**Gallus gallus SESTD1 – CRAL-TRIO domain-containing protein [A0A1L1RW10]**

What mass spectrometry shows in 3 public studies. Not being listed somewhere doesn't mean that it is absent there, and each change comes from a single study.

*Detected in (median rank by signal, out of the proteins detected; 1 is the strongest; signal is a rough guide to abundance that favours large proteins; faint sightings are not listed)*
brain | #1800 of 6300 (1 study)
midbrain | #3300 of 5800 (1 study)

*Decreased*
chondrogenic micromass cultures from chicken embryonic limb bud chondroprogenitor cells | day 15 vs day 1 of chondrogenic culture | 6.8× (n=3)